== BioID2 proximity labelling around TAZ (WWTR1) in primary human cardiac fibroblasts ==

Cardiac fibroblasts from tissue removed during coronary bypass surgery were infected with adenovirus expressing TAZ (WWTR1) fused to the BioID2 biotin ligase. Proteins near the bait were biotinylated and pulled down with streptavidin, and the results were compared with cells expressing BioID2 alone. TAZ is a transcriptional co-activator that the Hippo kinase cascade restrains, and in fibroblasts it promotes the shift to the activated myofibroblast state.

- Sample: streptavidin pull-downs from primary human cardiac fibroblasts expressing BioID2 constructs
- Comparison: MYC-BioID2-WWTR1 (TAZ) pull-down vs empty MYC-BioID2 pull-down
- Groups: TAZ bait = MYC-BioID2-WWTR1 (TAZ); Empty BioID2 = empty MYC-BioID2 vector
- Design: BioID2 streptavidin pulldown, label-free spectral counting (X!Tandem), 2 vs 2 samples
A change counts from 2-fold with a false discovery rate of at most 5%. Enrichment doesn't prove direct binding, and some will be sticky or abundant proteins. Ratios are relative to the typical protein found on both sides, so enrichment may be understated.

Of 833 proteins compared, 10 were enriched.

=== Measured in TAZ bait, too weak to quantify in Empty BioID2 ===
- WWTR1 – WW domain-containing transcription regulator protein 1 [Q9GZV5]	2/2 replicates
- AMOTL2 – Angiomotin-like protein 2 [Q9Y2J4]	2/2 replicates
- LATS2 – Serine/threonine-protein kinase LATS2 [Q9NRM7]	2/2 replicates
- PTPN14 – Tyrosine-protein phosphatase non-receptor type 14 [Q15678]	2/2 replicates
- TP53BP2 – Apoptosis-stimulating of p53 protein 2 [Q13625]	2/2 replicates
- YWHAE – 14-3-3 protein epsilon [P62258]	2/2 replicates
- NCOA3 – Nuclear receptor coactivator 3 [Q9Y6Q9]	2/2 replicates
- PKM – PKM:p , pyruvate kinase, muscle [ENSP00000455736]	2/2 replicates
- SNW1 – SNW domain-containing protein 1 [Q13573]	2/2 replicates
- GTDC1 – tRNA-queuosine alpha-mannosyltransferase [Q4AE62]	2/2 replicates

Besides the bait, many of the enriched proteins are known regulators of TAZ and YAP. These include the Hippo kinase LATS2, the angiomotin AMOTL2 and the phosphatase PTPN14, which help retain or inactivate TAZ, and ASPP2 (TP53BP2), which with PP1 promotes TAZ dephosphorylation. 14-3-3 epsilon (YWHAE) binds TAZ once LATS has phosphorylated it, holding TAZ in the cytoplasm. Because the bait was overexpressed and labelling marks proximity, these proteins were near TAZ but did not necessarily bind it directly.